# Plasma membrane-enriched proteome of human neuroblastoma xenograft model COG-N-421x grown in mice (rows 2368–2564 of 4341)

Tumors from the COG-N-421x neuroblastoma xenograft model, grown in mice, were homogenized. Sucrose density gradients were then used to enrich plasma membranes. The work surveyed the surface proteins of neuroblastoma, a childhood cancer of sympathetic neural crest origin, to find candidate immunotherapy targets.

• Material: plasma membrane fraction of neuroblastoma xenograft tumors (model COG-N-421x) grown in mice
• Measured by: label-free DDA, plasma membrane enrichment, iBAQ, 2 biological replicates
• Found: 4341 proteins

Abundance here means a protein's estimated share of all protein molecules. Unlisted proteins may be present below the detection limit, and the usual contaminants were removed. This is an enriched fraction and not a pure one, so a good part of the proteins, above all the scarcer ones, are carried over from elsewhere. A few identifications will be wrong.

| gene name | protein | share (ppm) | detected in | usual location |
| --- | --- | --- | --- | --- |
| DCXR | L-xylulose reductase | 15 | 2/2 | membrane |
| IRF2BP2 | Interferon regulatory factor 2-binding protein 2 | 15 | 2/2 | cytoplasm and nucleus |
| HPF1 | Histone PARylation factor 1 | 15 | 2/2 | chromosome and nucleus |
| CNNM4 | Metal transporter CNNM4 | 15 | 2/2 | cell membrane |
| NDFIP1 | NEDD4 family-interacting protein 1 | 15 | 2/2 | endosome membrane and Golgi |
| BET1L | BET1-like protein | 15 | 2/2 | Golgi |
| PLPP3 | Phospholipid phosphatase 3 | 15 | 2/2 | cell membrane and basolateral cell membrane |
| PGS1 | CDP-diacylglycerol--glycerol-3-phosphate 3-phosphatidyltransferase, mitochondrial | 15 | 2/2 | mitochondrion |
| UBE2Q1 | Ubiquitin-conjugating enzyme E2 Q1 | 15 | 2/2 | nucleus and cell projection |
| KCNH1 | Voltage-gated delayed rectifier potassium channel KCNH1 | 15 | 2/2 | cell membrane and nucleus |
| VAC14 | Protein VAC14 homolog | 15 | 2/2 | endosome membrane and microsome membrane |
| SLC38A7 | Sodium-coupled neutral amino acid transporter 7 | 15 | 2/2 | lysosome and cell projection |
| STIM1 | Stromal interaction molecule 1 | 15 | 2/2 | cell membrane and endoplasmic reticulum |
| MRPL54 | Large ribosomal subunit protein mL54 | 15 | 1/2 | mitochondrion |
| ELAPOR2 | Endosome/lysosome-associated apoptosis and autophagy regulator family member 2 | 15 | 2/2 | cell membrane |
| MTFR1L | Mitochondrial fission regulator 1-like | 15 | 2/2 | mitochondrion |
| COQ8A | Atypical kinase COQ8A, mitochondrial | 15 | 1/2 | mitochondrion |
| ZC3HC1 | Zinc finger C3HC-type protein 1 | 15 | 2/2 | nucleus |
| PSPC1 | Paraspeckle component 1 | 15 | 2/2 | nucleus and nucleolus |
| GGT7 | Glutathione hydrolase 7 | 15 | 2/2 | membrane |
| GPAA1 | GPI-anchor transamidase component GPAA1 | 15 | 2/2 | endoplasmic reticulum |
| CRELD2 | Protein disulfide isomerase CRELD2 | 15 | 2/2 | endoplasmic reticulum |
| NUP107 | Nuclear pore complex protein Nup107 | 15 | 2/2 | nucleus and nuclear pore complex |
| FUT8 | Alpha-(1,6)-fucosyltransferase | 15 | 2/2 | Golgi |
| PHF5A | PHD finger-like domain-containing protein 5A | 15 | 1/2 | nucleus |
| ALG3 | Dol-P-Man:Man(5)GlcNAc(2)-PP-Dol alpha-1,3-mannosyltransferase | 15 | 2/2 | endoplasmic reticulum |
| PVR | Poliovirus receptor | 15 | 2/2 | cell membrane and secreted |
| RBM25 | RNA-binding protein 25 | 15 | 2/2 | nucleus and cytoplasm |
| ITCH | E3 ubiquitin-protein ligase Itchy homolog | 15 | 2/2 | cell membrane and cytoplasm |
| ZDHHC5 | Palmitoyltransferase ZDHHC5 | 15 | 2/2 | cell membrane and synapse |
| GALC | Galactocerebrosidase | 15 | 2/2 | lysosome |
| EXOC4 | Exocyst complex component 4 | 15 | 2/2 | midbody and midbody ring |
| ABI1 | Abl interactor 1 | 15 | 2/2 | cytoplasm and nucleus |
| CNOT7 | CCR4-NOT transcription complex subunit 7 | 15 | 2/2 | nucleus and cytoplasm |
| MMP2 | 72 kDa type IV collagenase | 15 | 2/2 | secreted and extracellular space |
| MRPL37 | Large ribosomal subunit protein mL37 | 15 | 2/2 | mitochondrion |
| LMBRD1 | Lysosomal cobalamin transport escort protein LMBD1 | 15 | 2/2 | endoplasmic reticulum and lysosome |
| STAT5B/STAT5A | Signal transducer and activator of transcription 5B | 15 | 2/2 | cytoplasm and nucleus |
| ABHD16A | Phosphatidylserine lipase ABHD16A | 15 | 2/2 | membrane |
| FKBP5 | Peptidyl-prolyl cis-trans isomerase FKBP5 | 15 | 2/2 | cytoplasm and nucleus |
| NCAPH | Condensin complex subunit 2 | 15 | 2/2 | nucleus and cytoplasm |
| CIAO1 | Probable cytosolic iron-sulfur protein assembly protein CIAO1 | 15 | 2/2 | cytoplasm |
| SNX6 | Sorting nexin-6 | 15 | 2/2 | early endosome and early endosome membrane |
| DUSP3 | Dual specificity protein phosphatase 3 | 15 | 2/2 | nucleus and cytoplasm |
| ZRANB2 | Zinc finger Ran-binding domain-containing protein 2 | 15 | 2/2 | nucleus |
| NUP133 | Nuclear pore complex protein Nup133 | 15 | 2/2 | nucleus and nuclear pore complex |
| HARS1 | Histidine--tRNA ligase, cytoplasmic | 15 | 2/2 | cytoplasm |
| PLD6 | Mitochondrial cardiolipin hydrolase | 15 | 2/2 | mitochondrion and Golgi |
| DENR | Density-regulated protein | 15 | 2/2 | cytoplasm |
| UBAP2L | Ubiquitin-associated protein 2-like | 15 | 2/2 | nucleus and chromosome |
| PRPF6 | Pre-mRNA-processing factor 6 | 15 | 2/2 | nucleus and nucleoplasm |
| GPRC5B | G-protein coupled receptor family C group 5 member B | 15 | 1/2 | cell membrane and cytoplasmic vesicle membrane |
| ANXA3 | Annexin A3 | 15 | 2/2 |  |
| INPP5A | Inositol polyphosphate-5-phosphatase A | 15 | 2/2 | cell membrane and cell projection |
| SNX4 | Sorting nexin-4 | 15 | 2/2 | early endosome membrane |
| GPX4 | Phospholipid hydroperoxide glutathione peroxidase GPX4 | 15 | 1/2 | mitochondrion and cytoplasm |
| DNAJC8 | DnaJ homolog subfamily C member 8 | 14 | 2/2 | nucleus |
| PDF | Peptide deformylase, mitochondrial | 14 | 1/2 | mitochondrion |
| UBFD1 | Ubiquitin domain-containing protein UBFD1 | 14 | 1/2 |  |
| RBM8A | RNA-binding protein 8A | 14 | 1/2 | nucleus and cytoplasm |
| FBXO7 | F-box only protein 7 | 14 | 2/2 | cytoplasm and nucleus |
| DTYMK | Thymidylate kinase | 14 | 2/2 |  |
| CD99L2 | CD99 antigen-like protein 2 | 14 | 2/2 | cell membrane and cell junction |
| CHMP1B | Charged multivesicular body protein 1b | 14 | 1/2 | cytoplasm and cytosol |
| XXYLT1 | Xyloside xylosyltransferase 1 | 14 | 2/2 | endoplasmic reticulum |
| STAM | Signal transducing adapter molecule 1 | 14 | 2/2 | cytoplasm and early endosome membrane |
| SMC4 | Structural maintenance of chromosomes protein 4 | 14 | 2/2 | nucleus and cytoplasm |
| BCAS2 | Pre-mRNA-splicing factor SPF27 | 14 | 2/2 | nucleus and nucleolus |
| FAM210B | Protein FAM210B, mitochondrial | 14 | 2/2 | mitochondrion |
| MRPS16 | Small ribosomal subunit protein bS16m | 14 | 1/2 | mitochondrion |
| WARS1 | Tryptophan--tRNA ligase, cytoplasmic | 14 | 2/2 | cytoplasm |
| FOXRED1 | FAD-dependent oxidoreductase domain-containing protein 1 | 14 | 2/2 | mitochondrion |
| SLC8A1 | Sodium/calcium exchanger 1 | 14 | 2/2 | cell membrane |
| DNAAF5 | Dynein axonemal assembly factor 5 | 14 | 2/2 | cytoplasm and dynein axonemal particle |
| RRP1 | Ribosomal RNA processing protein 1 homolog A | 14 | 2/2 | nucleus and nucleolus |
| DLAT | Dihydrolipoyllysine-residue acetyltransferase component of pyruvate dehydrogenase complex, mitochondrial | 14 | 2/2 | mitochondrion |
| MEST | Mesoderm-specific transcript homolog protein | 14 | 2/2 | endoplasmic reticulum |
| TTC9B | Tetratricopeptide repeat protein 9B | 14 | 2/2 |  |
| TNPO3 | Transportin-3 | 14 | 2/2 | nucleus and cytoplasm |
| ARFGAP1 | ADP-ribosylation factor GTPase-activating protein 1 | 14 | 2/2 | cytoplasm and Golgi |
| POLN | DNA polymerase nu | 14 | 2/2 | nucleus |
| MANEAL | Glycoprotein endo-alpha-1,2-mannosidase-like protein | 14 | 2/2 | Golgi |
| RBM4 | RNA-binding protein 4 | 14 | 2/2 | nucleus and nucleolus |
| TMA16 | Translation machinery-associated protein 16 | 14 | 2/2 | nucleus |
| SLC25A46 | Mitochondrial outer membrane protein SLC25A46 | 14 | 1/2 | mitochondrion |
| TMEM50A | Transmembrane protein 50A | 14 | 2/2 | membrane |
| IFT122 | Intraflagellar transport protein 122 homolog | 14 | 1/2 | cell projection and cilium |
| ARHGAP17 | Rho GTPase-activating protein 17 | 14 | 2/2 | membrane and cytoplasm |
| MED4 | Mediator of RNA polymerase II transcription subunit 4 | 14 | 2/2 | nucleus |
| EBNA1BP2 | Probable rRNA-processing protein EBP2 | 14 | 2/2 | nucleus and nucleolus |
| FKBP7 | Peptidyl-prolyl cis-trans isomerase FKBP7 | 14 | 1/2 | endoplasmic reticulum |
| PLD5 | Inactive phospholipase D5 | 14 | 2/2 | membrane |
| PAPSS1 | Bifunctional 3'-phosphoadenosine 5'-phosphosulfate synthase 1 | 14 | 2/2 |  |
| HSPA4L | Heat shock 70 kDa protein 4L | 14 | 2/2 | cytoplasm and nucleus |
| RFTN1 | Raftlin | 14 | 2/2 | cell membrane and cytoplasm |
| DDT/DDTL | D-dopachrome decarboxylase | 14 | 1/2 | cytoplasm |
| RIMOC1 | RAB7A-interacting MON1-CCZ1 complex subunit 1 | 14 | 2/2 | cytoplasm and cytosol |
| BMERB1 | bMERB domain-containing protein 1 | 14 | 1/2 |  |
| MSI2 | RNA-binding protein Musashi homolog 2 | 14 | 2/2 | cytoplasm |
| PKP4 | Plakophilin-4 | 14 | 2/2 | cell junction and desmosome |
| MRPL9 | Large ribosomal subunit protein bL9m | 14 | 2/2 | mitochondrion |
| PPP1R9A | Neurabin-1 | 14 | 1/2 | cytoplasm and cytoskeleton |
| CUL5 | Cullin-5 | 14 | 2/2 | nucleus |
| UFC1 | Ubiquitin-fold modifier-conjugating enzyme 1 | 14 | 1/2 |  |
| PRKCA | Protein kinase C alpha type | 14 | 2/2 | cytoplasm and cell membrane |
| MYO6 | Unconventional myosin-VI | 14 | 2/2 | Golgi and nucleus |
| PYM1 | Partner of Y14 and mago | 14 | 2/2 | cytoplasm and nucleus |
| MSTO1 | Protein misato homolog 1 | 14 | 2/2 | mitochondrion and cytoplasm |
| PDE6D | Retinal rod rhodopsin-sensitive cGMP 3',5'-cyclic phosphodiesterase subunit delta | 14 | 1/2 | cytoplasm and cytosol |
| SELENOS | Selenoprotein S | 14 | 2/2 | endoplasmic reticulum and cytoplasm |
| NHERF1 | Na(+)/H(+) exchange regulatory cofactor NHE-RF1 | 14 | 2/2 | cytoplasm and apical cell membrane |
| NUP54 | Nucleoporin p54 | 14 | 2/2 | nucleus and nuclear pore complex |
| POLR2B | DNA-directed RNA polymerase II subunit RPB2 | 14 | 2/2 | nucleus |
| RMDN3 | Regulator of microtubule dynamics protein 3 | 13 | 2/2 | mitochondrion and cytoplasm |
| SPTBN2 | Spectrin beta chain, non-erythrocytic 2 | 13 | 2/2 | cytoplasm and cytoskeleton |
| KIF1A | Kinesin-like protein KIF1A | 13 | 2/2 | cytoplasm and cytoskeleton |
| HSPBP1 | Hsp70-binding protein 1 | 13 | 2/2 |  |
| PTPRS | Receptor-type tyrosine-protein phosphatase S | 13 | 2/2 | cell membrane and cell projection |
| SRPRA | Signal recognition particle receptor subunit alpha | 13 | 2/2 | endoplasmic reticulum |
| IPO4 | Importin-4 | 13 | 2/2 | cytoplasm and nucleus |
| GLB1 | Beta-galactosidase | 13 | 2/2 | lysosome and cytoplasm |
| PLXND1 | Plexin-D1 | 13 | 2/2 | cell membrane and cell projection |
| ARMC6 | Armadillo repeat-containing protein 6 | 13 | 1/2 |  |
| HPCAL1 | Hippocalcin-like protein 1 | 13 | 2/2 | membrane |
| EPB42 | Protein 4.2 | 13 | 1/2 | cell membrane and cytoplasm |
| KIAA1549 | UPF0606 protein KIAA1549 | 13 | 2/2 | membrane and cell projection |
| ELAVL1 | ELAV-like protein 1 | 13 | 2/2 | cytoplasm and nucleus |
| PRKCI | Protein kinase C iota type | 13 | 2/2 | cytoplasm and membrane |
| CMIP | C-Maf-inducing protein | 13 | 2/2 | nucleus and cytoplasm |
| SAAL1 | Protein SAAL1 | 13 | 2/2 | nucleus |
| MYCBP | c-Myc-binding protein | 13 | 1/2 | cytoplasm and nucleus |
| RAD21 | Double-strand-break repair protein rad21 homolog | 13 | 2/2 | nucleus and chromosome |
| GRK6 | G protein-coupled receptor kinase 6 | 13 | 2/2 | membrane |
| NCAPG | Condensin complex subunit 3 | 13 | 2/2 | nucleus and cytoplasm |
| CYRIA | CYFIP-related Rac1 interactor A | 13 | 2/2 | membrane |
| TIMM8B | Mitochondrial import inner membrane translocase subunit Tim8 B | 13 | 1/2 | mitochondrion |
| EIF2A | Eukaryotic translation initiation factor 2A | 13 | 2/2 |  |
| SLC30A5 | Proton-coupled zinc antiporter SLC30A5 | 13 | 2/2 | Golgi and cytoplasmic vesicle |
| POLR2D | DNA-directed RNA polymerase II subunit RPB4 | 13 | 2/2 | nucleus |
| CALD1 | Caldesmon | 13 | 2/2 | cytoplasm and cytoskeleton |
| SLC27A4 | Long-chain fatty acid transport protein 4 | 13 | 2/2 | endoplasmic reticulum |
| EIF2B1 | Translation initiation factor eIF2B subunit alpha | 13 | 2/2 | cytoplasm and cytosol |
| SLC1A3 | Excitatory amino acid transporter 1 | 13 | 2/2 | cell membrane |
| TMX2 | Thioredoxin-related transmembrane protein 2 | 13 | 1/2 | endoplasmic reticulum and mitochondrion |
| RAB11FIP2 | Rab11 family-interacting protein 2 | 13 | 2/2 | cell projection and phagocytic cup |
| HP1BP3 | Heterochromatin protein 1-binding protein 3 | 13 | 2/2 | nucleus and chromosome |
| NAE1 | NEDD8-activating enzyme E1 regulatory subunit | 13 | 2/2 | cell membrane |
| BPNT1 | 3'(2'),5'-bisphosphate nucleotidase 1 | 13 | 2/2 |  |
| VPS37B | Vacuolar protein sorting-associated protein 37B | 13 | 2/2 | late endosome membrane |
| CC2D1A | Coiled-coil and C2 domain-containing protein 1A | 13 | 1/2 | cytoplasm and nucleus |
| NHEJ1 | Non-homologous end-joining factor 1 | 13 | 1/2 | nucleus and chromosome |
| TP53I3 | Quinone oxidoreductase PIG3 | 13 | 1/2 |  |
| GBF1 | Golgi-specific brefeldin A-resistance guanine nucleotide exchange factor 1 | 13 | 2/2 | Golgi and endoplasmic reticulum |
| EZR | Ezrin | 13 | 2/2 | apical cell membrane and cell projection |
| NUP205 | Nuclear pore complex protein Nup205 | 13 | 2/2 | nucleus and nuclear pore complex |
| PLOD1 | Procollagen-lysine,2-oxoglutarate 5-dioxygenase 1 | 13 | 2/2 | rough endoplasmic reticulum membrane |
| MRPS25 | Small ribosomal subunit protein mS25 | 13 | 1/2 | mitochondrion |
| WFS1 | Wolframin | 13 | 2/2 | endoplasmic reticulum and cytoplasmic vesicle |
| NBAS | NBAS subunit of NRZ tethering complex | 13 | 2/2 | cytoplasm and endoplasmic reticulum |
| RAB4A | Ras-related protein Rab-4A | 13 | 2/2 | membrane and cytoplasm |
| APLP2 | Amyloid beta precursor like protein 2 | 13 | 2/2 | cell membrane and nucleus |
| DKC1 | H/ACA ribonucleoprotein complex subunit DKC1 | 13 | 2/2 | nucleus and nucleolus |
| RRAS | Ras-related protein R-Ras | 13 | 2/2 | cell membrane |
| WDR5 | WD repeat-containing protein 5 | 13 | 1/2 | nucleus |
| PMPCA | Mitochondrial-processing peptidase subunit alpha | 13 | 2/2 | mitochondrion |
| TRIR | Telomerase RNA component interacting RNase | 13 | 1/2 |  |
| CHID1 | Chitinase domain-containing protein 1 | 13 | 2/2 | secreted and lysosome |
| GTPBP4 | GTP-binding protein 4 | 13 | 2/2 | nucleus and nucleolus |
| MRPL3 | Large ribosomal subunit protein uL3m | 13 | 2/2 | mitochondrion |
| TBL1XR1 | F-box-like/WD repeat-containing protein TBL1XR1 | 13 | 2/2 | nucleus |
| TBCD | Tubulin-specific chaperone D | 13 | 2/2 | cell junction and tight junction |
| HDGFL2 | Hepatoma-derived growth factor-related protein 2 | 13 | 2/2 | nucleus and cytoplasm |
| RRAGB | Ras-related GTP-binding protein B | 13 | 2/2 | cytoplasm and lysosome |
| SLC12A7 | Solute carrier family 12 member 7 | 13 | 2/2 | cell membrane |
| SAMHD1 | Deoxynucleoside triphosphate triphosphohydrolase SAMHD1 | 13 | 2/2 | nucleus and chromosome |
| NPTX2 | Neuronal pentraxin-2 | 13 | 1/2 | secreted |
| RAVER1 | Ribonucleoprotein PTB-binding 1 | 13 | 2/2 | nucleus and cytoplasm |
| UFD1 | Ubiquitin recognition factor in ER-associated degradation protein 1 | 12 | 1/2 | nucleus and cytoplasm |
| GABRB3 | Gamma-aminobutyric acid receptor subunit beta-3 | 12 | 2/2 | postsynaptic cell membrane and cell membrane |
| PRRC1 | Protein PRRC1 | 12 | 2/2 | Golgi and cytoplasm |
| ASRGL1 | Isoaspartyl peptidase/L-asparaginase | 12 | 1/2 | cytoplasm |
| ASF1A | Histone chaperone ASF1A | 12 | 1/2 | nucleus and chromosome |
| PPA2 | Inorganic pyrophosphatase 2, mitochondrial | 12 | 2/2 | mitochondrion |
| PEX19 | Peroxisomal biogenesis factor 19 | 12 | 2/2 | cytoplasm and peroxisome |
| CBFB | Core-binding factor subunit beta | 12 | 1/2 | nucleus |
| ADAM17 | Disintegrin and metalloproteinase domain-containing protein 17 | 12 | 2/2 | cell membrane |
| SHD | SH2 domain-containing adapter protein D | 12 | 1/2 |  |
| STK16 | Serine/threonine-protein kinase 16 | 12 | 2/2 | cytoplasm and perinuclear region |
| DIPK2A | Divergent protein kinase domain 2A | 12 | 2/2 | cytoplasmic vesicle and copi-coated vesicle |
| CSK | Tyrosine-protein kinase CSK | 12 | 2/2 | cytoplasm and cell membrane |
| BOP1 | Ribosome biogenesis protein BOP1 | 12 | 2/2 | nucleus and nucleolus |
| PLEKHA6 | Pleckstrin homology domain-containing family A member 6 | 12 | 2/2 |  |
| ALDH9A1 | 4-trimethylaminobutyraldehyde dehydrogenase | 12 | 2/2 | cytoplasm and cytosol |
| MPV17L2 | Mpv17-like protein 2 | 12 | 1/2 | membrane and mitochondrion |
| CD34 | Hematopoietic progenitor cell antigen CD34 | 12 | 2/2 | membrane |
| VMA12 | Vacuolar ATPase assembly protein VMA12 | 12 | 2/2 | cytoplasmic vesicle and copi-coated vesicle membrane |
| TMEM168 | Transmembrane protein 168 | 12 | 2/2 | nucleus |